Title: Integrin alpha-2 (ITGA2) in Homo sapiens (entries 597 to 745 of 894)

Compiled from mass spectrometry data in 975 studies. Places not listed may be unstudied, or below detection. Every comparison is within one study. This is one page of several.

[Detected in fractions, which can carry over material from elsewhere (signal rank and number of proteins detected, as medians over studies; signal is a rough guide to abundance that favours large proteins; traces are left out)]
colorectal cancer cell lines, culture medium [no. 660 of 4100 (1 study)]
HCT116 cells, nucleus [no. 660 of 4100 (2 studies, 270 to 1000)]
platelets, secretome [no. 460 of 1900 (1 study)]
fibroblasts, mitochondria [no. 510 of 2300 (1 study)]
fibroblasts, nucleus [no. 880 of 6600 (1 study)]
MDA-MB-231 cells, sheddome supernatant [no. 500 of 2100 (1 study)]
hippocampus, RIPA buffer extract [no. 720 of 4200 (1 study)]
cancer-associated fibroblasts, culture medium [no. 720 of 4100 (1 study)]
SH-SY5Y cells, mitochondria [no. 650 of 3000 (1 study)]
engineered vascular tissue, ECM-enriched extract (guanidine) [no. 1100 of 7800 (1 study)]
foreskin fibroblasts, cytoplasm [no. 950 of 5900 (1 study)]
NCI-H358 tumoroids, extracellular matrix extract [no. 620 of 2500 (1 study)]
HCT116 cells, cytoplasm [no. 650 of 2700 (1 study)]
Expi293F cells, extracellular vesicles [no. 670 of 2900 (1 study)]
lung cancer cell lines, culture medium [no. 820 of 4100 (1 study)]
IMR-90 cells, insoluble fraction [no. 1100 of 7300 (1 study)]
HEK293T cells, extracellular vesicles [no. 600 of 2100 (3 studies, 430 to 600)]
LS1034 cells, culture medium [no. 990 of 5700 (1 study)]
U2OS cells, mitochondria [no. 630 of 2100 (1 study)]
brain white matter, myelin [no. 1000 of 4600 (1 study)]
brain microvascular endothelial cells, extracellular vesicles [no. 850 of 2900 (1 study)]
BxPC-3 cells, extracellular vesicles [no. 980 of 3600 (2 studies, 54 to 1900)]
fibroblasts, mitochondria-enriched membranes [no. 910 of 3100 (1 study)]
MDA-MB-231 cells, membranes [no. 1100 of 4300 (1 study)]
amniotic fluid, extracellular vesicles [no. 1100 of 4100 (2 studies, 900 to 1300)]
HEK293 cells, mitochondria [no. 1300 of 4900 (2 studies, 820 to 1700)]
bronchial epithelial cells, mucus [no. 1200 of 4000 (1 study)]
metastatic melanoma tissue, extracellular vesicles [no. 1600 of 6000 (1 study)]

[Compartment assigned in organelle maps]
plasma membrane [Flp-In 293 cells, MRC-5 cells, fibroblasts, HFFF2 cells, U2OS cells, HCC827 cells, NCI-H322 cells, HEK293 cells, SGBS preadipocytes, CFBE41o- cells, A549 cells]

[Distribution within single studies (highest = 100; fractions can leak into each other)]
urinary tract cancer cells 100, thyroid cancer cells 97, pancreas cancer cell lines 83, autonomic ganglia cancer cell lines 80, down to haematopoietic and lymphoid cancer cell lines 8
RERF-LC-KJ cells 100, ABC-1 cells 16
HBMEC/ciB cells plasma membrane 100, hCMEC/D3 cells plasma membrane 93, HBMEC/ciB cells crude membranes 53, hCMEC/D3 cells crude membranes 46
HCC1937 cells 100, HCC70 cells 59, HCC1954 cells 57, HCC1187 cells 37, down to BT-549 cells 19
BT-20 cells 100, HCC38 cells 96, SUM149PT cells 74, T47D cells 49, down to CAL-51 cells 22
HCC1937 cells 100, MDA-MB-231 cells 98, MDA-MB-453 cells 58, SUM185PE cells 53, down to BT-549 cells 29
hepatic stellate cells 100, liver sinusoidal endothelial cells 81
foreskin fibroblasts 100, induced pluripotent stem cells 21, embryoid bodies 16
HT-29 cells 100, RKO cells 46, induced pluripotent stem cells 18
foreskin fibroblasts 100, embryoid bodies 33, embryonic stem cells 24
foreskin fibroblasts 100, embryoid bodies 33, embryonic stem cells 22
SEM cells cell surface 100, TOM-1 cells cell surface 55, SUP-B15 cells cell surface 25, BV-173 cells cell surface 2, down to EBV B lymphoblastoid cells cell surface 1
RPMI-7951 cells 100, SH-4 cells 33, A375 cells 26, G-361 cells 18, down to SK-MEL-1 cells 6
TMD5 cells 100, SUP-B15 cells 72, ALL-SIL cells 71, SEM cells 70, down to COG-LL-394h cells 11
MDA-MB-231 cells extracellular vesicles 100, ZR-75 cells extracellular vesicles 16, MDA-MB-453 cells extracellular vesicles 15, MCF7 cells extracellular vesicles 13
SU.86.86 cells 100, KYSE-270 cells 45, TT cells 7
foreskin fibroblasts 100, 2102Ep cells 47
PNT2 cells membranes 100, Caco-2 cells membranes 76, SK-BR-3 cells membranes 6
HUVEC 100, iPSC-derived endothelial cells 46, induced pluripotent stem cells 4
fractions of trophectoderm stem cells: extracellular vesicles 100, whole 5, nanovesicles 5
SK-N-AS cells 100, CAL-33 cells 39, HEK293T cells 4, Jurkat cells 3
HCT116 cells 100, RPE1 cells 96, U2OS cells 75, HEK293T cells 25
SNU-387 cells 100, HuH-6 cells 18, HepG2 cells 14, PLC/PRF/5 cells 12, down to HLF cells 1
LPS141 cells 100, A431 cells 91, MCF7 cells 81, NCI-H2030 cells 80, down to Jurkat cells 7
HPAC cells 100, AsPC-1 cells 45, PANC-1 cells 34, SW1990 cells 32, down to MIA PaCa-2 cells 3
HepG2 cells 100, MCF7 cells 70, GAMG cells 67, LNCaP cells 61, down to K562 cells 2
SNU-387 cells 100, Huh-6 cells 18, HepG2 cells 14, PLC/PRF/5 cells 12, down to HLF cells 1
NCI-H1975 cells culture medium 100, NCI-H23 cells culture medium 91, NCI-H1437 cells culture medium 34
GIN8 cells 100, astrocytes 90, GIN28 cells 22, GIN31 cells 13
GIN8 cells membranes 100, astrocytes membranes 69, GIN28 cells membranes 17, GIN31 cells membranes 7
ES-2 cells 100, IGROV1 cells 84, JHOC-5 cells 81, CaOV3 cells 61, down to KURAMOCHI cells 24
fractions of DiFi cells: extracellular vesicles 100, heavy extracellular vesicles 67
MDA-MB-231 cells 100, MCF10A cells 39, BT-549 cells 3
fractions of MDA-MB-231 cells: motile vesicles 100, large extracellular vesicles 55, small extracellular vesicles 44, blebbisomes 36

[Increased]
6 Gy irradiation (48 h) vs untreated, in PBRM1 knockout cells — human 1BR3-hTERT immortalized fibroblasts — 2.1× (n=2)
BRAF-inhibitor-resistant A375R vs parental A375, both DMSO-treated — BRAF-inhibitor-resistant human A375R melanoma cells selected with PLX4032 vs human A375 melanoma cells — 2.6× (n=4)
cisplatin vs dimethylformamide vehicle — human A549 lung carcinoma cells — 1.7× (n=5)
TGF-β1 (2 ng/ml, days 7-13) vs untreated, both at day 13 — primary human alveolar type 2 epithelial cells cultured in decellularized human lung slices (newly synthesized proteins) — 3× (n=4)
prototypic OROV BeAn infection vs mock — brain organoids derived from human induced pluripotent stem cells — 1.7× (n=3)
3D culture vs 2D culture — human C3A hepatocellular carcinoma cells — 3.9× (n=3)
ancestral SARS-CoV-2 (7 days) vs not infected — human Calu-3 lung adenocarcinoma cells — 1.3× (n=3)
alpha variant SARS-CoV-2 (7 days) vs not infected — human Calu-3 lung adenocarcinoma cells — 1.3× (n=3)
tazemetostat vs DMSO, wild-type HIV-1 infection — human CD4+ T cells infected in vitro with wild-type HIV-1 — 1.8× (n=6)
IKKα knockout vs wild type — human colorectal cancer patient-derived organoid cells — 1.7× (n=3)
cortical organoids (BrainPhys medium) vs undifferentiated iPSCs — 10-week cortical organoids differentiated from human induced pluripotent stem cells vs human induced pluripotent stem cells (UCLiOO017-A-1 line) — 2.1× (n=3)
Torin vs DMSO — cultured human cells (FamC set) — 1.4× (n=4)
Torin plus CK2 inhibitor vs Torin alone — cultured human cells (FamC set) — 1.5× (n=4)
Torin vs DMSO — cultured human cells (FamB set) — 1.5× (n=4)
leader vs follower subpopulation — conditioned medium of human H1299 leader subpopulation cells vs conditioned medium of human H1299 follower subpopulation cells — 5.6× (n=4)
conversion into adipocyte-like cells vs non-converted fibroblasts — normal human dermal fibroblasts cultured in vitro — 1.6× (n=6)
30 days of differentiation vs undifferentiated stem cells — human neocortex-derived neuroepithelial stem cell cultures — 12× (n=3)
60 days of differentiation vs undifferentiated stem cells — human neocortex-derived neuroepithelial stem cell cultures — 21× (n=3)
90 days of differentiation vs undifferentiated stem cells — human neocortex-derived neuroepithelial stem cell cultures — 16× (n=3)
120 days of differentiation vs undifferentiated stem cells — human neocortex-derived neuroepithelial stem cell cultures — 21× (n=2)
embryoid body differentiation vs undifferentiated stem cells — embryoid bodies differentiated from human HS980 embryonic stem cells vs human HS980 embryonic stem cells — 1.5× (n=3)
neoplastic parenchyma vs histologically healthy acinar parenchyma — microdissected parenchymal regions of pancreas from pancreatic ductal adenocarcinoma patients — 2.6× (n=9)
HSV-1 infection 36 h vs 0 h — human gingival fibroblasts cultured in vitro — 1.9× (n=3)
HSV-1 infection 48 h vs 0 h — human gingival fibroblasts cultured in vitro — 2.1× (n=3)
HSV-1 infection 72 h vs 0 h — human gingival fibroblasts cultured in vitro — 2.4× (n=3)
YRDC knockdown vs control knockdown, both in high threonine medium — human GSC456 glioblastoma stem cells — 1.9× (n=4)
TGFB1 (10 ng/mL, 48 h) vs untreated — human HCCLM3 hepatocellular carcinoma cells — 2.7× (n=3)
HNF4A DNA-binding domain deletion vs wild type, at day 9 — hepatic progenitor cells (day 9 of differentiation) derived from human embryonic stem cells — 10× (n=4)
serum-free substitute vs fetal bovine serum at seeding, 2 weeks culture — 3D spheroids of primary human hepatocytes — 7.2× (n=4)
serum-free substitute vs fetal bovine serum at seeding, 3 weeks culture — 3D spheroids of primary human hepatocytes — 7.3× (n=4)
HCMV infection (48 h) vs mock, in wild-type cells — human HFF-1 foreskin fibroblasts — 1.9× (n=4)
HCMV infection (72 h) vs mock, in wild-type cells — human HFF-1 foreskin fibroblasts — 2.1× (n=4)
MVA infection with cytosine arabinoside (18 h) vs mock-infected — human HFFF-TERT telomerase-immortalised foreskin fibroblasts — 1.3× (n=2)
miR-940 overexpression vs control pre-miR transfection — human HT-1080 fibrosarcoma cells — 2.2× (n=4)
RSL3 vs vehicle (DMSO) — human HT-1080 fibrosarcoma cells — 1.6× (n=3)
PSTK knockout vs wild type — human HT-1080 cells — 1.6× (n=5)
PSTK knockout vs wild type, both treated with BSO — human HT-1080 cells — 1.7× (n=5)
PHD2 and GSTP1 double knockout vs control — human HT29 colorectal cancer cells — 3.2× (n=3)
Inflachromene (5 days) vs untreated — proliferative early-passage human IMR90 lung fibroblasts — 1.6× (n=3)
induced hepatocytes vs iPSCs, both control — induced hepatocytes differentiated from human iPSCs in culture vs human induced pluripotent stem cells — 2.3× (n=5)
TNFα and IL-1β stimulation (14 days) vs unstimulated — small extracellular vesicles from the supernatant of human iPSC-derived astrocytes — 3.4× (n=5)
day 60 vs day 5 of maturation, wild type — human iPSC-derived cardiomyocytes — 3.3× (n=3)
day 60 vs day 5 of maturation, cTnC D65A mutant — human iPSC-derived cardiomyocytes — 3.2× (n=3)
iPSC-derived endothelial cells (day 21) vs undifferentiated iPSCs — human iPSC-derived endothelial cells vs human induced pluripotent stem cells — 11× (n=3)
day 17 of differentiation vs day 0 — human induced pluripotent stem cells differentiated into keratinocytes in culture — 2.7× (n=5)
passage 0 vs day 17 of differentiation — human induced pluripotent stem cells differentiated into keratinocytes in culture — 2× (n=5)
erdafitinib-resistant vs parental — human JMSU1 bladder cancer cells — 5.8× (n=3)
chronic BRAF-inhibitor resistant vs parental, both DMSO-treated — human K029A melanoma cells — 3.9× (n=3)
day 34 vs day 22 of differentiation — kidney organoids differentiated from human induced pluripotent stem cells — 2.4× (n=3)
hepatocellular carcinoma tumor vs adjacent non-tumor tissue — liver tissue from patients with hepatocellular carcinoma — 1.7× (n=124)
liver metastasis vs normal adjacent colon mucosa — liver tissue of patients with metastatic colorectal cancer vs colon tissue of patients with metastatic colorectal cancer — 2.2× (n=4)
hepatocellular carcinoma tumor vs adjacent non-tumorous liver — immune cell-depleted cell pellets (tumor, hepatocyte and stromal cells) from liver tissue of patients with hepatocellular carcinoma — 3× (n=29)
severe alcohol-related hepatitis vs healthy liver — RIPA-soluble protein fraction of human liver tissue — 3.8× (n=11)
CL1-5 cell line vs CL1-0 cell line — membrane proteins from human lung adenocarcinoma cell lines — 67× (n=3)
TGF-β1 vs untreated — human LX-2 hepatic stellate cell line lysates — 1.7× (n=6)
TGF-β1 (10 days) vs untreated — human MCF10A cells — 1.4× (n=2)
FGF2 (24 h) vs control — human MCF-7 breast cancer cells — 3.3× (n=3)
FGF4 (24 h) vs control — human MCF-7 breast cancer cells — 3.2× (n=3)
co-culture with neural progenitor cells vs spheroids alone — human MCF-7 breast cancer cells FACS-sorted from 3D spheroids — 1.5× (n=4)
cisplatin-resistant vs cisplatin-sensitive — human MDA-MB-231 triple-negative breast cancer cells — 2.6× (n=3)
palbociclib (7 days) vs DMSO, in serum-containing medium — human MDA-MB-231 breast cancer cells — 1.5× (n=2)
MDA-MB-231 triple-negative breast cancer cells vs non-tumorigenic MCF-10A cells — human MDA-MB-231 breast cancer cells vs human MCF-10A breast epithelial cells — 2.6× (n=9)
radioresistant vs parental (radiosensitive) — human MDA-MB-231 triple-negative breast cancer cells — 2.6× (n=3)
TGF-beta (24 h) vs unstimulated — human NCI-H1975 lung carcinoma cells — 2.4× (n=3)
EZH2 inhibitor vs DMSO — human OCI-Ly8 diffuse large B cell lymphoma cells — 2.1× (n=4)
DOT1L inhibitor plus EZH2 inhibitor vs DMSO — human OCI-Ly8 diffuse large B cell lymphoma cells — 2.2× (n=4)
500 nM brequinar (7 days) vs DMSO — human PaTu-8902 pancreatic cancer cells — 1.6× (n=3)
5 uM brequinar (7 days) vs DMSO — human PaTu-8902 pancreatic cancer cells — 1.8× (n=3)
500 nM brequinar (24 h) vs DMSO — human PaTu-8988T pancreatic cancer cells — 1.4× (n=3)
PC3 prostate cancer cells vs benign RWPE-1 cells, both in MEM — human PC3 prostate cancer cells vs human RWPE-1 benign prostate epithelial cells — 3.4× (n=3)
compound T (48 h) vs DMSO — human PC3 cells — 1.8× (n=3)
METTL1 knockout vs control — human prostate cancer cell line clones edited with CRISPR-Cas9 — 3.3× (n=8)
palbociclib 6 days vs 2 days — human RPE1 cells arrested in G1 with palbociclib — 2.2× (n=3)
10 µM TBBPA vs DMSO (8 days) — in vitro differentiated human SGBS adipocytes — 2.5× (n=4)
10 µM TCBPA vs DMSO (8 days) — in vitro differentiated human SGBS adipocytes — 1.9× (n=4)
heterozygous USP7 knockout vs wild type, undifferentiated — human SH-SY5Y neuroblastoma cells — 2× (n=3)
heterozygous USP7 knockout vs wild type, differentiated — human SH-SY5Y neuroblastoma cells — 2.8× (n=3)
FT671 vs DMSO, undifferentiated — human SH-SY5Y neuroblastoma cells — 2.5× (n=3)
retinoic acid in 10% FBS for 6 days vs undifferentiated — human SH-SY5Y neuroblastoma cells — 2.7× (n=3)
retinoic acid then retinoic acid plus TPA in 10% FBS for 6 days vs undifferentiated — human SH-SY5Y neuroblastoma cells — 8.6× (n=3)
retinoic acid then retinoic acid plus TPA in 3% FBS for 6 days vs undifferentiated — human SH-SY5Y neuroblastoma cells — 5.3× (n=3)
differentiation for 10 days vs undifferentiated, wild type — human SH-SY5Y neuroblastoma cells — 2.5× (n=3)
500 nM decitabine vs untreated — human SKOV3-IP1 ovarian cancer cells — 1.7× (n=3)
BAP1 overexpression vs control, after syncytiotrophoblast differentiation — syncytiotrophoblasts differentiated in culture from human trophoblast stem cells — 2.1× (n=3)
semantic dementia vs non-demented controls — laser-microdissected grey matter of temporal cortex from human post-mortem brain — 1.7× (n=22)
2% DMSO vs N2B27 medium without DMSO — human naive pluripotent stem cells differentiated in 2D culture toward trophectoderm — 2.8×